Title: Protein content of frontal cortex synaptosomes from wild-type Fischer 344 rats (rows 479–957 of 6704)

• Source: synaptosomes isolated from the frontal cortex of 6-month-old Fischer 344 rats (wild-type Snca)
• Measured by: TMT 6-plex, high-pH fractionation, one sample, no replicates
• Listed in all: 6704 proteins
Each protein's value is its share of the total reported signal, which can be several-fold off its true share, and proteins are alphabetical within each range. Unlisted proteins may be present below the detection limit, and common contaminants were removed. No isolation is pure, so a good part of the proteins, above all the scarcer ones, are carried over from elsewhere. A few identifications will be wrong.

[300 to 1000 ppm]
6430548M08Rikl [D4A3C2]; Aars1 [P50475]: known location: cytoplasm and nucleus; Abce1 [D3ZD23]; Acadl [P15650]: known location: mitochondrion; Acot7 [Q64559]: known location: cytoplasm and cytosol; Acsf2 [Q499N5]: known location: mitochondrion; Acsl1 [P18163]: known location: mitochondrion and peroxisome; Acsl4 [O35547]: known location: mitochondrion and peroxisome; Actr1b [B2RYJ7]; Actr2 [Q5M7U6]: known location: cytoplasm and cytoskeleton; Adam23 [D3ZT36]; Adap1 [Q9QUI9]; Adcy9 [M0R5U4]; Add1 [D3ZZ99]; Add3 [Q62847]: known location: cytoplasm and cytoskeleton; Adgrl1 [O88917]: known location: cell membrane and cell projection; Adgrl3 [Q9Z173]: known location: cell membrane and postsynaptic cell membrane; Afdn [O35889]: known location: cell junction and adherens junction; Agl [D4AEH9]; Agpat3 [G3V648]; Aifm3 [D3ZF03]; Akap5 [P24587]: known location: postsynaptic recycling endosome membrane and cell projection; Akr1a1 [P51635]: known location: cytoplasm and cytosol.
Aldh1l1 [P28037]: known location: cytoplasm and cytosol; Aldh4a1 [P0C2X9]: known location: mitochondrion; Aldh7a1 [Q64057]: known location: cytoplasm and cytosol; Alg2 [G3V6U3]; Anxa11 [Q5XI77]; Ap1g1 [B2RYN6]; Ap3d1 [B5DFK6]; Arfgap1 [Q62848]: known location: cytoplasm and Golgi; Arfgef1 [D4A631]: known location: cytoplasm and perinuclear region; Arhgap21 [F1LXQ7]; Arhgap35 [P81128]: known location: cytoplasm and cytoskeleton; Arhgef2 [Q5FVC2]: known location: cytoplasm and cytoskeleton; Arhgef7 [O55043]: known location: cell junction and focal adhesion; Arpc3 [B2GV73]; Asap1 [Q1AAU6]: known location: cytoplasm and membrane; Asrgl1 [Q8VI04]: known location: cytoplasm; Atad3a [Q3KRE0]: known location: mitochondrion; Atic [O35567]: known location: cytoplasm and cytosol; Atp1b2 [P13638]: known location: cell membrane; Atp5f1e [P29418]: known location: mitochondrion; Atp5mf [D3ZAF6]: known location: mitochondrion; Atp5mk [Q9JJW3]: known location: mitochondrion; Bcan [P55068]: known location: secreted and extracellular space.
C3 [P01026]: known location: secreted and cell surface; Cab39 [A0A0G2JZH0]; Cadm3 [Q1WIM3]: known location: cell membrane and cell junction; Calb2 [P47728]: known location: synapse and cell projection; Camsap2 [D4AEC2]: known location: cytoplasm and cytoskeleton; Cbr1 [P47727]: known location: cytoplasm; Cdc42 [Q8CFN2]: known location: cell membrane and midbody; Cep170b [D4A1G8]; Clstn1 [Q6Q0N0]: known location: postsynaptic cell membrane and endoplasmic reticulum; Clta [P08081]: known location: cytoplasmic vesicle membrane and membrane; Cltb [P08082]: known location: cytoplasmic vesicle membrane and membrane; Cnksr2 [Q9Z1T4]: known location: cytoplasm and membrane; Cnrip1 [Q5M7A7]; Cntn2 [P22063]: known location: cell membrane; Cops2 [P61203]: known location: cytoplasm and nucleus; Cox6c2/Cox6c1 [P11951]: known location: mitochondrion; Cox7a2l [B2RYT5]; Cpne5 [D3ZGN2]; Cpne6 [H1UBM5]; Crat [Q704S8]: known location: endoplasmic reticulum and peroxisome; Csde1 [P18395]: known location: cytoplasm and stress granule; Csrp1 [P47875]: known location: nucleus; Ctbp1 [Q9Z2F5]: known location: cytoplasm and nucleus.
Ctnnb1 [Q9WU82]: known location: cytoplasm and nucleus; Cul1 [B1WBY1]; Cul3 [B5DF89]: known location: nucleus and Golgi; Cul5 [Q9JJ31]: known location: nucleus; Cyfip1 [D4A8H8]; Cyp46a1 [F7EN52]; cyt [U3M4V1]; Dbi [P11030]: known location: endoplasmic reticulum and Golgi; Dbn1 [Q07266]: known location: cytoplasm and cell projection; Dbnl [Q9JHL4]: known location: cytoplasm and cytoskeleton; Dclk2 [Q5MPA9]: known location: cytoplasm and cytoskeleton; Dctn2 [Q6AYH5]: known location: cytoplasm and cytoskeleton; Ddah1 [O08557]; Ddx1 [Q641Y8]: known location: nucleus and cytoplasm; Ddx3y [A0A0G2K719]; Dgkb [P49621]: known location: postsynaptic cell membrane and cell membrane; Diras2 [D3ZHX3]; Dlgap4 [P97839]: known location: membrane; Dnajc13 [D3ZN27]; Dnm3 [Q08877]: known location: cytoplasm and cytoskeleton; Dock4 [M0R6K4]; Dpysl3 [Q62952]: known location: cytoplasm and cell projection; Dpysl4 [Q62951]: known location: cytoplasm.
Dynll2 [Q78P75]: known location: cytoplasm and cytoskeleton; Echs1 [P14604]: known location: mitochondrion; Eea1 [F1LUA1]; Eef1g [Q68FR6]; Eif4a2 [Q5RKI1]; Ero1a [Q8R4A1]: known location: endoplasmic reticulum and Golgi; Erp29 [P52555]: known location: endoplasmic reticulum and melanosome; Etfa [P13803]: known location: mitochondrion; Exoc2 [O54921]: known location: midbody and midbody ring; Exoc5 [P97878]: known location: cytoplasm and midbody; Exoc7 [O54922]: known location: cytoplasm and cytosol; Ezr [P31977]: known location: apical cell membrane and cell projection; Flot2 [Q9Z2S9]: known location: membrane and endosome; Fmnl2 [A0A0G2K132]; Gabbr1 [Q9Z0U4]: known location: cell membrane and postsynaptic cell membrane; Gabbr2 [O88871]: known location: cell membrane and postsynaptic cell membrane; Gabrb2 [P63138]: known location: postsynaptic cell membrane and cell membrane; Gak [P97874]: known location: cytoplasm and perinuclear region; Ganab [D3ZAN3]; Gars1 [Q5I0G4]: known location: cytoplasm and mitochondrion; Gcn1 [F1LRI5]; Gfm1 [Q07803]: known location: mitochondrion; Git1 [Q9Z272]: known location: cytoplasm and synapse.
Gja1 [P08050]: known location: cell membrane and cell junction; Gk [Q63060]: known location: mitochondrion and nucleus; Glod4 [Q5I0D1]: known location: mitochondrion; Gna11 [Q9JID2]: known location: cell membrane and cytoplasm; Gnas [P63095]: known location: cell membrane; Golgb1 [Q63714]; Gpd1 [O35077]: known location: cytoplasm; Gpd1l [D3ZAP9]; Gphn [Q03555]: known location: postsynaptic cell membrane and cell membrane; Gpr158 [D4A6L0]: known location: cell membrane and postsynaptic cell membrane; Gria1 [P19490]: known location: cell membrane and endoplasmic reticulum; Gripap1 [Q9JHZ4]: known location: early endosome membrane and recycling endosome membrane; Grm2 [P31421]: known location: cell membrane and synapse; Gsk3b [P18266]: known location: cytoplasm and nucleus; Gsn [Q68FP1]: known location: secreted and cytoplasm; Gstm7 [P08009]: known location: cytoplasm; Gucy1b1 [P20595]: known location: cytoplasm; Hadhb [Q60587]: known location: mitochondrion and endoplasmic reticulum; Hdlbp [Q9Z1A6]: known location: cytoplasm and nucleus; Hmgb1 [P63159]: known location: nucleus and cytoplasm; Hmox2 [P23711]: known location: microsome membrane and endoplasmic reticulum; Hnrnpu [Q6IMY8]: known location: nucleus and chromosome; Hprt1 [P27605]: known location: cytoplasm.
Hsd17b10 [O70351]: known location: mitochondrion; Hsd17b4 [P97852]: known location: peroxisome; Htt [P51111]: known location: cytoplasm and nucleus; Huwe1 [A0A0G2JVW5]; Iars1 [F1LS86]; Idh3g [P41565]: known location: mitochondrion; Inpp4a [Q62784]: known location: early endosome membrane and recycling endosome membrane; Ipo5 [D4A781]; Itgav [F1LZX9]; Jup [Q6P0K8]: known location: cell junction and adherens junction; Kalrn [F1LZV1]; Kcnab2 [A0A0G2K670]; Kif1a [F1M4A4]: known location: cytoplasm and cytoskeleton; Klc2 [B2GV74]; Kpnb1 [P52296]: known location: cytoplasm and nucleus; L1cam [Q05695]: known location: cell membrane and cell projection; Lap3 [Q68FS4]: known location: cytoplasm; Lars1 [Q5PPJ6]; Lrrc57 [Q5FVI3]: known location: membrane; Ly6h [F1LNW6]; Madd [O08873]: known location: cell membrane and cytoplasm; Map2k1 [Q01986]: known location: cytoplasm and cytoskeleton; Map4 [A0A0G2JW88].
Mapk1 [P63086]: known location: cytoplasm and cytoskeleton; Mapre2 [Q3B8Q0]: known location: cytoplasm and cytoskeleton; Marcks [P30009]: known location: cell membrane and cytoplasm; Mcu [A0A0G2K059]; Mia3 [A0A0G2JVM2]; Mpp2 [D3ZAA9]: known location: cell projection and dendrite; Mprip [A0A0G2JUR5]; Mtarc2 [O88994]: known location: mitochondrion and peroxisome; Mthfd1 [P27653]: known location: cytoplasm; Mthfd1l [B2GUZ3]; Mycbp2 [D4A2D3]; Myo1d [Q63357]: known location: cytoplasm and perikaryon; Nbas [F1M0U5]; Ndufa13 [D3ZE15]; Ndufa5 [Q63362]: known location: mitochondrion; Ndufb10 [D4A0T0]; Ndufs4 [Q5XIF3]: known location: mitochondrion; Ndufs5 [B5DEL8]; Ndufs6 [D3ZCZ9]; Ndufs8 [B0BNE6]; Ndufv2 [P19234]: known location: mitochondrion; Nefh [P16884]: known location: cytoplasm and cytoskeleton; Nf1 [F1LM28].
Nln [A0A0G2JVK4]; Nomo1 [D3ZSA9]; Nrxn3 [Q07310]: known location: presynaptic cell membrane; Ntrk2 [Q63604]: known location: cell membrane and endosome membrane; Nwd2 [A0A0G2JZT1]; Omg [Q7TQ25]; Osbpl1a [Q8K4M9]: known location: late endosome; Pabpc1 [Q9EPH8]: known location: cytoplasm and stress granule; Pacs1 [O88588]: known location: Golgi; Pak1 [P35465]: known location: cytoplasm and cell junction; Palm [Q920Q0]: known location: cell membrane and cell projection; Pals2 [B5DFE0]; Pccb [Q68FZ8]; Pck2 [F1LQJ7]; Pdcd6ip [A0A140TAA4]; Pdia4 [P38659]: known location: endoplasmic reticulum and melanosome; Pdia6 [Q63081]: known location: endoplasmic reticulum and cell membrane; Pdk3 [B5DFI9]; Pfkl [P30835]: known location: cytoplasm; Pfn1 [P62963]: known location: cytoplasm and cytoskeleton; Pgd [Q7TP11]; Phf24 [A0A292G0W2]; Pip4k2b [O88377]: known location: endoplasmic reticulum and cell membrane.
Pip5k1c [Q5I6B8]: known location: cell membrane and endomembrane system; Pitpnm2 [F1LXD6]; Plxnb2 [D3ZQ57]; Plxnc1 [D4A7M0]; Pnpla8 [D3ZRC4]: known location: endoplasmic reticulum and microsome membrane; Ppa1 [F7EPH4]; Ppfia3 [Q91Z79]: known location: cytoplasm and cytoplasmic vesicle; Ppib [P24368]: known location: endoplasmic reticulum and melanosome; Ppp1r9a [O35867]: known location: cytoplasm and cytoskeleton; Ppp3r1 [P63100]: known location: cytoplasm and cytosol; Prdx1 [Q63716]: known location: cytoplasm; Prkaca [P27791]: known location: cytoplasm and cell membrane; Prkar2a [P12368]: known location: cytoplasm and cell membrane; Prkar2b [P12369]: known location: cytoplasm and cell membrane; Prkcd [P09215]: known location: cytoplasm and nucleus; Prnp [P13852]: known location: cell membrane and Golgi; Psat1 [Q68FU2]; Psmd13 [B0BN93]; Psmd2 [Q4FZT9]; Ptpn11 [P41499]: known location: cytoplasm; Ptprj [E9PTB7]; Ptprs [Q64605]: known location: cell membrane and cell projection; Pura [F1LPS8].
Qdpr [P11348]; Rab11b/Rab11a [O35509]: known location: recycling endosome membrane and cytoplasmic vesicle; Rab14 [P61107]: known location: recycling endosome and early endosome membrane; Rab35 [Q5U316]: known location: cell membrane and membrane; Rab39a [D3ZZP2]; Rab3c [P62824]: known location: cell membrane; Rab3d [Q63942]: known location: cell membrane; Rab3gap2 [F1LMT8]; Rabgap1 [D3ZX42]; Rack1 [P63245]: known location: cell membrane and cytoplasm; Rap1gap [F1LV89]; Rap1gds1 [F1M7Y3]; Rap2b [P61227]: known location: recycling endosome membrane; Rars1 [P40329]: known location: cytoplasm and cytosol; Rgs7 [P49803]: known location: cytoplasm and cytosol; Rhoa [P61589]: known location: cell membrane and cytoplasm; Rhob [P62747]: known location: late endosome membrane and cell membrane; Robo2 [A0A0G2JZA1]; Rpl7a [P62425]: known location: cytoplasm; Rps3 [P62909]: known location: cytoplasm and nucleus; Rps4x [P62703]: known location: cytoplasm and nucleus; Rufy3 [Q5FVJ0]: known location: cytoplasm and endomembrane system; Sacm1l [Q9ES21]: known location: endoplasmic reticulum and Golgi.
Scai [F1M3P6]; Scamp5 [Q9JKE3]: known location: cell membrane and Golgi; Scn2b [P54900]: known location: cell membrane and cell projection; Scp2 [P11915]: known location: peroxisome and cytoplasm; Sdk2 [A0A0G2K999]; Septin2 [Q91Y81]: known location: cytoplasm and cytoskeleton; Septin3 [Q9WU34]: known location: cytoplasm and cytoskeleton; Septin6 [B5DFG5]; Septin8 [B0BNF1]: known location: cytoplasm and cytoskeleton; Sfxn5 [Q8CFD0]: known location: mitochondrion; Sipa1l1 [O35412]: known location: cytoplasm and cytoskeleton; Sirpa [P97710]: known location: membrane; Skp1 [Q6PEC4]; Slc12a2 [Q9QX10]; Slc17a7 [Q62634]: known location: cytoplasmic vesicle and secretory vesicle; Slc27a1 [P97849]: known location: cell membrane and endomembrane system; Slc27a4 [G3V7V3]; Slc2a3 [Q07647]: known location: cell membrane and perikaryon; Slc4a10 [Q80ZA5]: known location: basolateral cell membrane and apical cell membrane; Snx6 [B5DEY8]; Sorbs1 [F1M820]; Src [Q9WUD9]: known location: cell membrane and mitochondrion; Srgap3 [F1M5M9].
St13 [P50503]: known location: cytoplasm; Strap [Q5XIG8]: known location: cytoplasm and nucleus; Stxbp5 [Q9WU70]: known location: cytoplasm and cell membrane; Suclg2 [B1H270]; Supv3l1 [Q5EBA1]: known location: nucleus and mitochondrion; Syncrip [M0R735]; Syt7 [Q62747]: known location: cell membrane and presynaptic cell membrane; Taldo1 [Q9EQS0]: known location: nucleus and cytoplasm; Tanc2 [F1LTE0]: known location: cell projection and dendritic spine; Tcp1 [P28480]: known location: cytoplasm and cytosol; Tenm4 [F1LZ38]; Them4 [Q566R0]: known location: cell membrane and cell projection; Thop1 [P24155]: known location: cytoplasm; Tjp1 [A0A0G2K2P5]: known location: cell membrane and cell junction; Tln1 [G3V852]; Trim2 [D3ZQG6]; Tst [P24329]: known location: mitochondrion; Tuba1b [Q6P9V9]: known location: cytoplasm and cytoskeleton; Uchl1 [Q00981]: known location: cytoplasm and endoplasmic reticulum; Upf1 [A0A0U1RS25]; Uqcrfs1 [P20788]: known location: mitochondrion; Usp5 [D3ZVQ0]; Usp7 [Q4VSI4]: known location: nucleus and cytoplasm.
Vat1 [Q3MIE4]: known location: cytoplasm and mitochondrion; Vcl [P85972]: known location: cell membrane and cell junction; Vcpip1 [Q8CF97]: known location: nucleus and cytoplasm; Vps51 [F1M4I4]; Wfs1 [Q9JLT5]; Xpnpep1 [O54975]: known location: cytoplasm; Xpo1 [Q80U96]: known location: cytoplasm and nucleus; Xpo7 [A0A0G2JWA3]; Ywhag [P61983]: known location: cytoplasm and cytosol; Ywhah [P68511]: known location: cytoplasm; Zc2hc1a [B5DF95].

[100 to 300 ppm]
Abca8a [D3ZXD2]; Abcd3 [P16970]: known location: peroxisome; Ablim1 [F1LWK7]; Ablim2 [Q6KC51]: known location: cytoplasm; Acadvl [P45953]: known location: mitochondrion; Aco1 [Q63270]: known location: cytoplasm and cytosol; Acsbg1 [Q924N5]: known location: cytoplasm and cytoplasmic vesicle; Add2 [Q05764]: known location: cytoplasm and cytoskeleton; Adgrb1 [C0HL12]: known location: cell membrane and cell projection; Adh5 [P12711]: known location: cytoplasm; Adss [D4AEP0]; Agk [D3Z9L0]; Ak1 [P39069]: known location: cytoplasm; Ak3 [P29411]: known location: mitochondrion; Ampd2 [Q02356]; Anxa3 [P14669]; Apoe [P02650]: known location: secreted and extracellular space; Aqp4 [P47863]: known location: cell membrane and basolateral cell membrane.
Arhgap1 [D4A6C5]; Arhgap5 [A0A0G2K7N9]; Atp1b3 [Q63377]: known location: apical cell membrane and basolateral cell membrane; Bltp1 [A0A096MJT6]; Bpnt1 [A0A0G2K0V3]; Ca2 [P27139]: known location: cytoplasm and cell membrane; Cacna2d2 [Q8CFG6]: known location: membrane; Cacna2d3 [Q8CFG5]: known location: membrane; Cacybp [Q6AYK6]: known location: nucleus and cytoplasm; Cd200 [P04218]: known location: cell membrane; Cend1 [Q5FVI4]: known location: membrane; Chchd3 [D3ZUX5]; Chl1 [M0RC17]; Clasp1 [A0A0G2JTD7]; Clip1 [Q9JK25]: known location: cytoplasm and cytoskeleton; Cntn4 [Q62845]: known location: cell membrane and secreted; Copa [G3V6T1]; Cops4 [Q68FS2]: known location: cytoplasm and nucleus.
cpg2 [Q63128]; Crk [Q63768]: known location: cytoplasm and cell membrane; Ctnna2 [D4A6H8]; Ctnnd1 [D3ZZZ9]; Cyb5r1 [Q5EB81]: known location: membrane; Dbt [B2GV15]; Ddx5 [Q6AYI1]; Dhx30 [Q5BJS0]: known location: cytoplasm and mitochondrion; Dip2b [A0A0G2JY22]; Dlg1 [Q62696]: known location: cell membrane and basolateral cell membrane; Dlgap1 [P97836]: known location: cell membrane and postsynaptic density; Dlgap2 [A0A0G2JUI3]; Dlgap3 [P97838]: known location: cell membrane and postsynaptic density; Dmxl1 [D4AA13]; Dnaja2 [O35824]: known location: membrane; Dpp3 [O55096]: known location: cytoplasm; Dstn [Q7M0E3]; Dync1li2 [Q62698]: known location: cytoplasm and cytoskeleton.
Eci2 [Q5XIC0]: known location: peroxisome and mitochondrion; Efr3b [F1LTW9]; Eif3a [Q1JU68]: known location: cytoplasm; Elp1 [Q8VHU4]: known location: cytoplasm and nucleus; Ephb3 [D3ZH39]; Ergic1 [F1LU48]; Esd [B0BNE5]: known location: cytoplasm and cytoplasmic vesicle; Exoc1 [A0A0G2K2V5]; Exoc8 [O54924]: known location: cytoplasm and perinuclear region; Fabp5 [P55053]: known location: cytoplasm and nucleus; Fdxr [P56522]: known location: mitochondrion; Flnb [D4A8D5]; Fnbp1 [Q8R511]: known location: cytoplasm and cell cortex; Fry [C0IXW6]; G6pdx [P05370]: known location: cytoplasm and cytosol; Gad1 [P18088]; Gad2 [Q05683]: known location: cytoplasm and cytosol; Gnb5 [P62882]: known location: membrane.
Golga3 [D3ZLD5]; Grm5 [P31424]: known location: cell membrane; Gspt1 [Q6AYD5]; Gstm5 [Q9Z1B2]: known location: cytoplasm; Gsto1 [Q9Z339]: known location: cytoplasm and cytosol; H4c2 [P62804]: known location: nucleus and chromosome; Hba1 [P01946]; Herc1 [A0A0G2JTT6]; Hsdl2 [Q4V8F9]: known location: peroxisome and mitochondrion; Idh1 [P41562]: known location: cytoplasm and cytosol; Ivd [P12007]: known location: mitochondrion; Kcna2 [P63142]: known location: cell membrane and membrane; Kif21a [D3ZJJ7]; Kif2a [Q9WV63]: known location: cytoplasm and cytoskeleton; Klc1 [P37285]: known location: cell projection and growth cone; Lmo7 [Q6JBI7]; Lrpap1 [Q99068]: known location: rough endoplasmic reticulum lumen and endoplasmic reticulum; Lrrc8a [Q4V8I7]: known location: cell membrane and lysosome.
Mark2 [O08679]: known location: cell membrane and lateral cell membrane; Mccc2 [Q5XIT9]: known location: mitochondrion; Mif [P30904]: known location: secreted and cytoplasm; Mtcl3 [D4A0A1]; Mtor [P42346]: known location: lysosome and endoplasmic reticulum; Myo1b [Q05096]; Nav1 [F1M031]; Nceh1 [B2GV54]: known location: cell membrane and microsome; Ncl [P13383]: known location: nucleus and nucleolus; Ndufb4 [F1LPG5]; Nedd4l [D7NIW0]; Nlgn3 [Q62889]: known location: cell membrane and synapse; Nos1 [P29476]: known location: cell membrane and sarcolemma; Ocrl [D3ZGS3]: known location: cytoplasmic vesicle and phagosome membrane; Oga [Q8VIJ5]: known location: nucleus and cytoplasm; Osbpl8 [A0A0G2JXN8]; Otub1 [B2RYG6]: known location: cytoplasm; Pa2g4 [Q6AYD3]: known location: cytoplasm and nucleus.
Park7 [O88767]: known location: cell membrane and cytoplasm; Pcmt1 [P22062]: known location: cytoplasm and cytosol; Pdhx [A0A0G2JZH8]; Pdp1 [O88483]: known location: mitochondrion; Pex5l [Q925N3]: known location: cytoplasm and membrane; Picalm [O55012]: known location: cell membrane and membrane; Pmpca [P20069]: known location: mitochondrion; Ppme1 [Q4FZT2]; Ppp1r12a [Q10728]: known location: cytoplasm and cytoskeleton; Ppp1r21 [F1LYZ8]; Ppp2ca [P63331]: known location: cytoplasm and nucleus; Ppp2r5e [A0A0G2JTA1]; Ppp5c [P53042]: known location: nucleus and cytoplasm; Prdx2 [P35704]: known location: cytoplasm; Prdx6 [O35244]: known location: cytoplasm and lysosome; Prkca [P05696]: known location: cytoplasm and cell membrane; Prkg2 [Q64595]: known location: apical cell membrane and cell membrane; Prxl2a [Q6AXX6]: known location: cytoplasm and secreted.
Psap [P10960]: known location: lysosome and secreted; Psma1 [P18420]: known location: cytoplasm and nucleus; Psma6 [P60901]: known location: cytoplasm and nucleus; Psmc2 [Q63347]: known location: cytoplasm; Psmd12 [Q5XIC6]; Psmd3 [Q5U2S7]; Ptges2 [D4AE56]; Rab5c [B0BNK1]; Rabep1 [O35550]: known location: cytoplasm and early endosome; Rangap1 [F1MAA5]; Rasa3 [Q9QYJ2]; Rasgrf1 [P28818]; Rasgrf2 [Q99JE4]: known location: cytoplasm and cell membrane; Rpl7 [P05426]: known location: cytoplasm; Rplp0 [P19945]: known location: nucleus and cytoplasm; Rps3a [P49242]: known location: cytoplasm and nucleus; Sars1 [Q6P799]: known location: cytoplasm and nucleus; Sec24c [A0A0G2JZF0].
Sfxn3 [Q9JHY2]: known location: mitochondrion; Slc1a3 [P24942]: known location: cell membrane; Slc6a1 [P23978]: known location: cell membrane and presynapse; Slc8a1 [Q01728]: known location: cell membrane and cell projection; Slk [O08815]: known location: cytoplasm; Snph [B5DF41]: known location: membrane and synapse; Snx27 [Q8K4V4]: known location: early endosome membrane and cytoplasm; Sorcs2 [D3ZW09]; Stmn1 [P13668]: known location: cytoplasm and cytoskeleton; Syne1 [Q8VHJ9]; Syt12 [P97610]: known location: cytoplasmic vesicle and secretory vesicle; Tars1 [Q5XHY5]: known location: cytoplasm; Tbc1d24 [A0A0G2K5B0]; Timm44 [O35094]: known location: mitochondrion; Timm9 [Q9WV97]: known location: mitochondrion; Tubb4a [B4F7C2]; Txn [P11232]: known location: nucleus and cytoplasm; Ube2o [F1M403].
Ube3c [A0A1B0GWW0]; Ufl1 [B2GV24]: known location: endoplasmic reticulum and cytoplasm; Ugp2 [A0A0G2K542]; Vcan [Q9ERB4]: known location: secreted and extracellular space; Vps13a [D4A899]; Wars1 [Q6P7B0]: known location: cytoplasm; Wbp2 [Q8R478]: known location: cytoplasm and nucleus.